# Rattus norvegicus Arl6ip6 ADP-ribosylation factor-like protein 6-interacting protein 6

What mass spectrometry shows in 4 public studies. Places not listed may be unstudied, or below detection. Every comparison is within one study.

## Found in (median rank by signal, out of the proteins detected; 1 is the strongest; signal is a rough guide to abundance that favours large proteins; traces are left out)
* glomerulus — no. 1500 of 6200 (1 study)
* kidney tubules — no. 1800 of 5900 (1 study)
* INS-1 cells — no. 3300 of 5000 (1 study)
* bone marrow mesenchymal stromal cells — no. 4400 of 7300 (1 study)

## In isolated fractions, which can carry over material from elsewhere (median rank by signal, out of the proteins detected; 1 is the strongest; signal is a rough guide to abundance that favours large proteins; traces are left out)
* INS-1E cells, nucleus — no. 2100 of 9300 (1 study)

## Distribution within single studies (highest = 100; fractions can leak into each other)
* fractions of INS-1E cells: nucleus 100, whole 6, membranes 2

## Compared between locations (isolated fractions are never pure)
* nucleus vs total lysate [Rattus norvegicus INS-1E cells]: 16-fold higher (n=3)